**PMT1 (Dolichyl-phosphate-mannose--protein mannosyltransferase 1), Saccharomyces cerevisiae**

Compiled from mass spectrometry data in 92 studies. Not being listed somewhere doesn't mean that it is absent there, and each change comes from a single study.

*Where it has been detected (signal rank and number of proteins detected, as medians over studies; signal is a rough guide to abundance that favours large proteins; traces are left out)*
- cultured cells [rank 760 of 3100 (76 studies, middle half 600 to 940)]
- meiotic cells [rank 810 of 2600 (1 study)]
- colonies [rank 880 of 2500 (1 study)]

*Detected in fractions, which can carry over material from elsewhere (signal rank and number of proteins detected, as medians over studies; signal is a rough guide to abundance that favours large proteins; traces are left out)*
- cultured cells, ER membranes, Rtn1 immunoisolation [rank 40 of 1600 (1 study)]
- cultured cells, vacuolar membrane [rank 57 of 2600 (1 study)]
- cultured cells, ER membranes, Elo3 immunoisolation [rank 100 of 2100 (1 study)]
- cultured cells, carbonate-washed membranes [rank 150 of 2900 (1 study)]
- cultured cells, 6,000 g pellet [rank 210 of 4000 (1 study)]
- cultured cells, vacuoles [rank 230 of 2000 (2 studies, 120 to 340)]
- cultured cells, 3,000 g pellet [rank 320 of 3900 (1 study)]
- cultured cells, 1,000 g pellet [rank 340 of 3900 (1 study)]
- cultured cells, 12,000 g pellet [rank 360 of 3600 (1 study)]
- cultured cells, insoluble fraction [rank 330 of 3000 (2 studies, 270 to 390)]
- cultured cells, nucleus [rank 490 of 3400 (2 studies, 120 to 860)]
- cultured cells, mitochondria [rank 450 of 2800 (5 studies, 190 to 850)]
- cultured cells, crude membranes [rank 520 of 3500 (1 study)]
- cultured cells, soluble fraction [rank 430 of 1800 (1 study)]
- cultured cells, 24,000 g pellet [rank 990 of 3400 (1 study)]

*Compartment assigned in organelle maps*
- endoplasmic reticulum [yeast cells]

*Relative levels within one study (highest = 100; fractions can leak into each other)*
- fractions of cultured cells: ER membranes, Rtn1 immunoisolation 100, carbonate-washed membranes 20, crude membranes 8, whole 3
- fractions of cultured cells: 6,000 g pellet 100, 3,000 g pellet 76, 1,000 g pellet 67, 12,000 g pellet 43, down to 24,000 g pellet 10

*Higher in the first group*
- wild-type Saccharomyces cerevisiae cells grown in SCD medium; tunicamycin (4 h) vs untreated: 2-fold (n=4)
- wild-type Saccharomyces cerevisiae cells grown in SCD medium; tunicamycin (4 h) vs untreated, in rpn4 deletion cells: 1.6-fold (n=4)
- soluble fraction of Saccharomyces cerevisiae cultures; 37 °C for 30 min vs 25 °C: 11-fold (n=6)
- soluble fraction of Saccharomyces cerevisiae cultures; 37 °C for 30 min then recovery at 25 °C vs 25 °C: 7.1-fold (n=3)
- whole-cell homogenate of Saccharomyces cerevisiae (strain SSY122) cells grown in SCD medium; 2 ug/ml tunicamycin (3 h) vs untreated: 1.9-fold (n=3)

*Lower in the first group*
- Saccharomyces cerevisiae cells; 42 °C for 60 min vs 25 °C, Hsf1-depleted Msn2/4-deleted cells: 1.9-fold (n=3)
- clarified lysate of Saccharomyces cerevisiae BY4742 cells from log-phase culture; desiccated and rehydrated soluble fraction vs total lysate: 4-fold (n=3)

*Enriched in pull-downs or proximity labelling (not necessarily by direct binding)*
- anti-ALFA pull-downs from Saccharomyces cerevisiae cells; ALFA-tagged Lcb1 pull-down vs untagged control pull-down: 6.3-fold (n=3)
- streptavidin pull-downs of biotinylated proteins from isolated mitochondria of Saccharomyces cerevisiae; intermembrane space APEX vs no APEX, wild type: quantified only in WT IMS-APEX (n=4)

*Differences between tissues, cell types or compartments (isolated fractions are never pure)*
- high-speed sedimentation fractions of cross-linked lysate of Saccharomyces cerevisiae cells expressing Myc-tagged Tpk3; pellet vs supernatant fraction, unstressed: 2.8-fold lower (n=3)
- Saccharomyces cerevisiae cells expressing Elo3 bait grown in SCD complete medium; Elo3-isolated ER membranes vs whole cell lysate: 23-fold higher (n=3)
- Saccharomyces cerevisiae cells expressing Rtn1 bait grown in SCD complete medium; Rtn1-isolated ER membranes vs whole cell lysate: 19-fold higher (n=3)